# Cricetulus griseus I79_009045 Ran-specific GTPase-activating protein

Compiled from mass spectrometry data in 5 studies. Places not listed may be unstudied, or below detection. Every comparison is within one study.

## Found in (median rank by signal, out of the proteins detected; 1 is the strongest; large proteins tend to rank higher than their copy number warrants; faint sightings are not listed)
CHO-K1 cells	no. 300 of 4400 (3 studies, 210 to 1300)
CHO-K1GS cells	no. 570 of 4700 (1 study)

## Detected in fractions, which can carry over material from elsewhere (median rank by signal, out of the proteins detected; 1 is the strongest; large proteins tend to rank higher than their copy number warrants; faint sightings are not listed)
CHO cells, subcellular fractions pooled	no. 410 of 4600 (1 study)
CHO cells, culture medium	no. 280 of 1400 (1 study)